**Pseudouridine-5'-phosphatase (LOC101836120) in Mesocricetus auratus**

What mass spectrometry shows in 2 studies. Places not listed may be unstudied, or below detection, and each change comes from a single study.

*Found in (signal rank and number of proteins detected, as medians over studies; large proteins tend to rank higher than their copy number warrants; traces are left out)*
- inferior colliculus: no. 1700 of 5000 (1 study)
- BHK-21 cells: no. 3800 of 7000 (1 study)

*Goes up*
- hamster BHK-21 fibroblast cells; 4 °C cold exposure vs 37 °C: 1.4× (n=4)